**PE O-18:1_18:3**

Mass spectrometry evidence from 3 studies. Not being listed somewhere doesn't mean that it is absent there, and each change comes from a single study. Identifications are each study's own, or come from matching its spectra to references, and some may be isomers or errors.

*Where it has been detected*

• skeletal muscle (Danio rerio) | 1 study
• tongue (Homo sapiens) | 1 study
• HCT116 spheroids (Homo sapiens) | 1 study
• HT-29 spheroids (Homo sapiens) | 1 study